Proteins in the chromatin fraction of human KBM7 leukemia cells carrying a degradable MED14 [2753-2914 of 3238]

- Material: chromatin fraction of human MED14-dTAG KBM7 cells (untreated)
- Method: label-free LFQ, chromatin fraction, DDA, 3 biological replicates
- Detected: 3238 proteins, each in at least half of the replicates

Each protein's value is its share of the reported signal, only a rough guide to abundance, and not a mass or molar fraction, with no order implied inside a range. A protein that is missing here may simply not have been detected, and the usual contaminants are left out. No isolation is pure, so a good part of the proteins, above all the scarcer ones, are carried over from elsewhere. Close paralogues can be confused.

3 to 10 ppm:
{"gene_name": "AARSD1", "accession": "Q9BTE6", "description": "Alanyl-tRNA editing protein Aarsd1"}
{"gene_name": "ACAA1", "accession": "P09110", "description": "3-ketoacyl-CoA thiolase, peroxisomal"}
{"gene_name": "ADPGK", "accession": "Q9BRR6", "description": "ADP-dependent glucokinase"}
{"gene_name": "ALDH5A1", "accession": "P51649", "description": "Succinate-semialdehyde dehydrogenase, mitochondrial"}
{"gene_name": "ALG8", "accession": "Q9BVK2", "description": "Dolichyl pyrophosphate Glc1Man9GlcNAc2 alpha-1,3-glucosyltransferase"}
{"gene_name": "ALG9", "accession": "Q9H6U8", "description": "Alpha-1,2-mannosyltransferase ALG9"}
{"gene_name": "ARFGEF1", "accession": "Q9Y6D6", "description": "Brefeldin A-inhibited guanine nucleotide-exchange protein 1"}
{"gene_name": "ARHGAP4", "accession": "P98171", "description": "Rho GTPase-activating protein 4"}
{"gene_name": "ARHGAP9", "accession": "Q9BRR9", "description": "Rho GTPase-activating protein 9"}
{"gene_name": "ATP2A3", "accession": "Q93084", "description": "Sarcoplasmic/endoplasmic reticulum calcium ATPase 3"}
{"gene_name": "ATP6V1E1/ATP6V1E2", "accession": "P36543", "description": "V-type proton ATPase subunit E 1"}
{"gene_name": "ATR", "accession": "Q13535", "description": "Serine/threonine-protein kinase ATR"}
{"gene_name": "ATXN2", "accession": "Q99700", "description": "Ataxin-2"}
{"gene_name": "BANP", "accession": "Q8N9N5", "description": "Protein BANP"}
{"gene_name": "BDH1", "accession": "Q02338", "description": "D-beta-hydroxybutyrate dehydrogenase, mitochondrial"}
{"gene_name": "BRD9", "accession": "Q9H8M2", "description": "Bromodomain-containing protein 9"}
{"gene_name": "BST2", "accession": "Q10589", "description": "Bone marrow stromal antigen 2"}
{"gene_name": "CAST", "accession": "P20810", "description": "Calpastatin"}
{"gene_name": "CBS", "accession": "P35520", "description": "Cystathionine beta-synthase"}
{"gene_name": "CBX4", "accession": "O00257", "description": "E3 SUMO-protein ligase CBX4"}
{"gene_name": "CDK4", "accession": "P11802", "description": "Cyclin-dependent kinase 4"}
{"gene_name": "CENPT", "accession": "Q96BT3", "description": "Centromere protein T"}
{"gene_name": "CERS1", "accession": "P27544", "description": "Ceramide synthase 1"}
{"gene_name": "CHCHD1", "accession": "Q96BP2", "description": "Small ribosomal subunit protein mS37"}
{"gene_name": "CIAO1", "accession": "O76071", "description": "Probable cytosolic iron-sulfur protein assembly protein CIAO1"}
{"gene_name": "CIAPIN1", "accession": "Q6FI81", "description": "Anamorsin"}
{"gene_name": "CKAP2L", "accession": "Q8IYA6", "description": "Cytoskeleton-associated protein 2-like"}
{"gene_name": "CLASRP", "accession": "Q8N2M8", "description": "CLK4-associating serine/arginine rich protein"}
{"gene_name": "CLCN7", "accession": "P51798", "description": "H(+)/Cl(-) exchange transporter 7"}
{"gene_name": "CLPP", "accession": "Q16740", "description": "ATP-dependent Clp protease proteolytic subunit, mitochondrial"}
{"gene_name": "COTL1", "accession": "Q14019", "description": "Coactosin-like protein"}
{"gene_name": "CRIPT", "accession": "Q9P021", "description": "Cysteine-rich PDZ-binding protein"}
{"gene_name": "CWC25", "accession": "Q9NXE8", "description": "Pre-mRNA-splicing factor CWC25 homolog"}
{"gene_name": "DBNL", "accession": "Q9UJU6", "description": "Drebrin-like protein"}
{"gene_name": "DCK", "accession": "P27707", "description": "Deoxycytidine kinase"}
{"gene_name": "DCTN1", "accession": "Q14203", "description": "Dynactin subunit 1"}
{"gene_name": "DDB2", "accession": "Q92466", "description": "DNA damage-binding protein 2"}
{"gene_name": "DNAAF5", "accession": "Q86Y56", "description": "Dynein axonemal assembly factor 5"}
{"gene_name": "DOCK1", "accession": "Q14185", "description": "Dedicator of cytokinesis protein 1"}
{"gene_name": "DSN1", "accession": "Q9H410", "description": "Kinetochore-associated protein DSN1 homolog"}
{"gene_name": "EFHD2/EFHD1", "accession": "Q96C19", "description": "EF-hand domain-containing protein D2"}
{"gene_name": "EIF2B1", "accession": "Q14232", "description": "Translation initiation factor eIF2B subunit alpha"}
{"gene_name": "FAM169A", "accession": "Q9Y6X4", "description": "Soluble lamin-associated protein of 75 kDa"}
{"gene_name": "FAR2", "accession": "Q96K12", "description": "Fatty acyl-CoA reductase 2"}
{"gene_name": "FBXL12", "accession": "Q9NXK8", "description": "F-box/LRR-repeat protein 12"}
{"gene_name": "FLII", "accession": "Q13045", "description": "Protein flightless-1 homolog"}
{"gene_name": "FOXJ3", "accession": "Q9UPW0", "description": "Forkhead box protein J3"}
{"gene_name": "GAK", "accession": "O14976", "description": "Cyclin-G-associated kinase"}
{"gene_name": "GAPVD1", "accession": "Q14C86", "description": "GTPase-activating protein and VPS9 domain-containing protein 1"}
{"gene_name": "GCDH", "accession": "Q92947", "description": "Glutaryl-CoA dehydrogenase, mitochondrial"}
{"gene_name": "GINS3", "accession": "Q9BRX5", "description": "DNA replication complex GINS protein PSF3"}
{"gene_name": "GNAI1", "accession": "P63096", "description": "Guanine nucleotide-binding protein G(i) subunit alpha-1"}
{"gene_name": "GNPAT", "accession": "O15228", "description": "Dihydroxyacetone phosphate acyltransferase"}
{"gene_name": "GSN", "accession": "P06396", "description": "Gelsolin"}
{"gene_name": "H2AC18/H2AC20", "accession": "Q6FI13", "description": "Histone H2A type 2-A"}
{"gene_name": "HMOX2", "accession": "P30519", "description": "Heme oxygenase 2"}
{"gene_name": "HSD17B8", "accession": "Q92506", "description": "(3R)-3-hydroxyacyl-CoA dehydrogenase"}
{"gene_name": "HSPE1", "accession": "P61604", "description": "10 kDa heat shock protein, mitochondrial"}
{"gene_name": "INO80C", "accession": "Q6PI98", "description": "INO80 complex subunit C"}
{"gene_name": "INO80E", "accession": "Q8NBZ0", "description": "INO80 complex subunit E"}
{"gene_name": "IVD", "accession": "P26440", "description": "Isovaleryl-CoA dehydrogenase, mitochondrial"}
{"gene_name": "JADE1", "accession": "Q6IE81", "description": "Protein Jade-1"}
{"gene_name": "KATNA1", "accession": "O75449", "description": "Katanin p60 ATPase-containing subunit A1"}
{"gene_name": "KATNB1", "accession": "Q9BVA0", "description": "Katanin p80 WD40 repeat-containing subunit B1"}
{"gene_name": "KIF18A", "accession": "Q8NI77", "description": "Kinesin-like protein KIF18A"}
{"gene_name": "KMT2C", "accession": "Q8NEZ4", "description": "Histone-lysine N-methyltransferase 2C"}
{"gene_name": "KNL1", "accession": "Q8NG31", "description": "Outer kinetochore KNL1 complex subunit KNL1"}
{"gene_name": "LAT2", "accession": "Q9GZY6", "description": "Linker for activation of T-cells family member 2"}
{"gene_name": "LIN37", "accession": "Q96GY3", "description": "Protein lin-37 homolog"}
{"gene_name": "LRRC41", "accession": "Q15345", "description": "Leucine-rich repeat-containing protein 41"}
{"gene_name": "MAOA", "accession": "P21397", "description": "Amine oxidase [flavin-containing] A"}
{"gene_name": "MAT2B", "accession": "Q9NZL9", "description": "Methionine adenosyltransferase 2 subunit beta"}
{"gene_name": "MCCC2", "accession": "Q9HCC0", "description": "Methylcrotonoyl-CoA carboxylase beta chain, mitochondrial"}
{"gene_name": "MCU", "accession": "Q8NE86", "description": "Calcium uniporter protein, mitochondrial"}
{"gene_name": "MED13", "accession": "Q9UHV7", "description": "Mediator of RNA polymerase II transcription subunit 13"}
{"gene_name": "MFF", "accession": "Q9GZY8", "description": "Mitochondrial fission factor"}
{"gene_name": "MIER1", "accession": "Q8N108", "description": "Mesoderm induction early response protein 1"}
{"gene_name": "MIS12", "accession": "Q9H081", "description": "Protein MIS12 homolog"}
{"gene_name": "MRPL27", "accession": "Q9P0M9", "description": "Large ribosomal subunit protein bL27m"}
{"gene_name": "MRPL30", "accession": "Q8TCC3", "description": "Large ribosomal subunit protein uL30m"}
{"gene_name": "MRPL33", "accession": "O75394", "description": "Large ribosomal subunit protein bL33m"}
{"gene_name": "MRPS18A", "accession": "Q9NVS2", "description": "Large ribosomal subunit protein mL66"}
{"gene_name": "MRPS23", "accession": "Q9Y3D9", "description": "Small ribosomal subunit protein mS23"}
{"gene_name": "MVB12A", "accession": "Q96EY5", "description": "Multivesicular body subunit 12A"}
{"gene_name": "MYO9B", "accession": "Q13459", "description": "Unconventional myosin-IXb"}
{"gene_name": "NEK7", "accession": "Q8TDX7", "description": "Serine/threonine-protein kinase Nek7"}
{"gene_name": "NET1", "accession": "Q7Z628", "description": "Neuroepithelial cell-transforming gene 1 protein"}
{"gene_name": "NPEPPS/NPEPPSL1", "accession": "P55786", "description": "Puromycin-sensitive aminopeptidase"}
{"gene_name": "NUDC", "accession": "Q9Y266", "description": "Nuclear migration protein nudC"}
{"gene_name": "NUDCD2", "accession": "Q8WVJ2", "description": "NudC domain-containing protein 2"}
{"gene_name": "NUDT11/NUDT10/NUDT4B/…", "accession": "Q96G61", "description": "Diphosphoinositol polyphosphate phosphohydrolase 3-beta"}
{"gene_name": "OSBP", "accession": "P22059", "description": "Oxysterol-binding protein 1"}
{"gene_name": "OXSR1", "accession": "O95747", "description": "Serine/threonine-protein kinase OSR1"}
{"gene_name": "PARP12", "accession": "Q9H0J9", "description": "Protein mono-ADP-ribosyltransferase PARP12"}
{"gene_name": "PDE12", "accession": "Q6L8Q7", "description": "2',5'-phosphodiesterase 12"}
{"gene_name": "PDHX", "accession": "O00330", "description": "Pyruvate dehydrogenase protein X component, mitochondrial"}
{"gene_name": "PEBP1", "accession": "P30086", "description": "Phosphatidylethanolamine-binding protein 1"}
{"gene_name": "PFAS", "accession": "O15067", "description": "Phosphoribosylformylglycinamidine synthase"}
{"gene_name": "PHC1", "accession": "P78364", "description": "Polyhomeotic-like protein 1"}
{"gene_name": "PHF12", "accession": "Q96QT6", "description": "PHD finger protein 12"}
{"gene_name": "PHPT1", "accession": "Q9NRX4", "description": "14 kDa phosphohistidine phosphatase"}
{"gene_name": "PIGK", "accession": "Q92643", "description": "GPI-anchor transamidase"}
{"gene_name": "PLAA", "accession": "Q9Y263", "description": "Phospholipase A-2-activating protein"}
{"gene_name": "PLCB2", "accession": "Q00722", "description": "1-phosphatidylinositol 4,5-bisphosphate phosphodiesterase beta-2"}
{"gene_name": "PLCB3", "accession": "Q01970", "description": "1-phosphatidylinositol 4,5-bisphosphate phosphodiesterase beta-3"}
{"gene_name": "PLEK", "accession": "P08567", "description": "Pleckstrin"}
{"gene_name": "PMPCA", "accession": "Q10713", "description": "Mitochondrial-processing peptidase subunit alpha"}
{"gene_name": "POM121", "accession": "Q96HA1", "description": "Nuclear envelope pore membrane protein POM 121"}
{"gene_name": "PRKCB/PRKCA", "accession": "P05771", "description": "Protein kinase C beta type"}
{"gene_name": "PRORP", "accession": "O15091", "description": "Mitochondrial ribonuclease P catalytic subunit"}
{"gene_name": "PRRC2A", "accession": "P48634", "description": "Protein PRRC2A"}
{"gene_name": "PSMA1", "accession": "P25786", "description": "Proteasome subunit alpha type-1"}
{"gene_name": "PSMC4", "accession": "P43686", "description": "26S proteasome regulatory subunit 6B"}
{"gene_name": "PSRC1", "accession": "Q6PGN9", "description": "Proline/serine-rich coiled-coil protein 1"}
{"gene_name": "PTPN2", "accession": "P17706", "description": "Tyrosine-protein phosphatase non-receptor type 2"}
{"gene_name": "RAD51", "accession": "Q06609", "description": "DNA repair protein RAD51 homolog 1"}
{"gene_name": "RAP1GDS1", "accession": "P52306", "description": "Rap1 GTPase-GDP dissociation stimulator 1"}
{"gene_name": "RFT1", "accession": "Q96AA3", "description": "Man(5)GlcNAc(2)-PP-dolichol translocation protein RFT1"}
{"gene_name": "RFX3/RFX2", "accession": "P48380", "description": "Transcription factor RFX3"}
{"gene_name": "RLIM", "accession": "Q9NVW2", "description": "E3 ubiquitin-protein ligase RLIM"}
{"gene_name": "RNF168", "accession": "Q8IYW5", "description": "E3 ubiquitin-protein ligase RNF168"}
{"gene_name": "RTF1", "accession": "Q92541", "description": "RNA polymerase-associated protein RTF1 homolog"}
{"gene_name": "RYBP", "accession": "Q8N488", "description": "RING1 and YY1-binding protein"}
{"gene_name": "SARS1", "accession": "P49591", "description": "Serine--tRNA ligase, cytoplasmic"}
{"gene_name": "SIRT6", "accession": "Q8N6T7", "description": "NAD-dependent protein deacylase sirtuin-6"}
{"gene_name": "SKIC2", "accession": "Q15477", "description": "Superkiller complex protein 2"}
{"gene_name": "SMTN", "accession": "P53814", "description": "Smoothelin"}
{"gene_name": "SMYD3", "accession": "Q9H7B4", "description": "Histone-lysine N-methyltransferase SMYD3"}
{"gene_name": "SPAG17", "accession": "Q6Q759", "description": "Sperm-associated antigen 17"}
{"gene_name": "SPG21", "accession": "Q9NZD8", "description": "Maspardin"}
{"gene_name": "SRI", "accession": "P30626", "description": "Sorcin"}
{"gene_name": "STAT1", "accession": "P42224", "description": "Signal transducer and activator of transcription 1-alpha/beta"}
{"gene_name": "STRN", "accession": "O43815", "description": "Striatin"}
{"gene_name": "TAF6L", "accession": "Q9Y6J9", "description": "TAF6-like RNA polymerase II p300/CBP-associated factor-associated factor 65 kDa subunit 6L"}
{"gene_name": "TAMM41", "accession": "Q96BW9", "description": "Phosphatidate cytidylyltransferase, mitochondrial"}
{"gene_name": "TAP1", "accession": "Q03518", "description": "Antigen peptide transporter 1"}
{"gene_name": "TBCB", "accession": "Q99426", "description": "Tubulin-folding cofactor B"}
{"gene_name": "TENT4B", "accession": "Q8NDF8", "description": "Terminal nucleotidyltransferase 4B"}
{"gene_name": "TICRR", "accession": "Q7Z2Z1", "description": "Treslin"}
{"gene_name": "TMT1A", "accession": "Q9H8H3", "description": "Thiol S-methyltransferase TMT1A"}
{"gene_name": "TRIM26", "accession": "Q12899", "description": "Tripartite motif-containing protein 26"}
{"gene_name": "TRIM4", "accession": "Q9C037", "description": "E3 ubiquitin-protein ligase TRIM4"}
{"gene_name": "TRMT6", "accession": "Q9UJA5", "description": "tRNA (adenine(58)-N(1))-methyltransferase non-catalytic subunit TRM6"}
{"gene_name": "TSR3", "accession": "Q9UJK0", "description": "18S rRNA aminocarboxypropyltransferase"}
{"gene_name": "TUBB4A", "accession": "P04350", "description": "Tubulin beta-4A chain"}
{"gene_name": "UBE3B", "accession": "Q7Z3V4", "description": "Ubiquitin-protein ligase E3B"}
{"gene_name": "UBE4A", "accession": "Q14139", "description": "Ubiquitin conjugation factor E4 A"}
{"gene_name": "UCHL3", "accession": "P15374", "description": "Ubiquitin carboxyl-terminal hydrolase isozyme L3"}
{"gene_name": "UFSP2", "accession": "Q9NUQ7", "description": "Ufm1-specific protease 2"}
{"gene_name": "USP16", "accession": "Q9Y5T5", "description": "Ubiquitin carboxyl-terminal hydrolase 16"}
{"gene_name": "USP5", "accession": "P45974", "description": "Ubiquitin carboxyl-terminal hydrolase 5"}
{"gene_name": "VKORC1L1", "accession": "Q8N0U8", "description": "Vitamin K epoxide reductase complex subunit 1-like protein 1"}
{"gene_name": "VPS25", "accession": "Q9BRG1", "description": "Vacuolar protein-sorting-associated protein 25"}
{"gene_name": "VPS36", "accession": "Q86VN1", "description": "Vacuolar protein-sorting-associated protein 36"}
{"gene_name": "VPS51", "accession": "Q9UID3", "description": "Vacuolar protein sorting-associated protein 51 homolog"}
{"gene_name": "VPS53", "accession": "Q5VIR6", "description": "Vacuolar protein sorting-associated protein 53 homolog"}
{"gene_name": "WWP1", "accession": "Q9H0M0", "description": "NEDD4-like E3 ubiquitin-protein ligase WWP1"}
{"gene_name": "YES1", "accession": "P07947", "description": "Tyrosine-protein kinase Yes"}
{"gene_name": "ZBTB40", "accession": "Q9NUA8", "description": "Zinc finger and BTB domain-containing protein 40"}
{"gene_name": "ZC3H8", "accession": "Q8N5P1", "description": "Zinc finger CCCH domain-containing protein 8"}
{"gene_name": "ZCCHC7", "accession": "Q8N3Z6", "description": "Zinc finger CCHC domain-containing protein 7"}
{"gene_name": "ZNF280D", "accession": "Q6N043", "description": "Zinc finger protein 280D"}